Phosphatidylinositol 4-kinase alpha (pi4kaa), Danio rerio

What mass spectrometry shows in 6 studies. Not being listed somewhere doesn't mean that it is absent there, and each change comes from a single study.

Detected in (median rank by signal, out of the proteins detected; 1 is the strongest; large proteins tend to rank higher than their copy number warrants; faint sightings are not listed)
  sperm: rank 1600 of 4700 (1 study)
  gastrointestinal tract: rank 1100 of 1700 (1 study)
  PAC2 cells: rank 3200 of 6400 (1 study)
  liver: rank 2900 of 5200 (1 study)
  larval trunk: rank 3600 of 6800 (1 study)
  larva: rank 3400 of 6000 (1 study)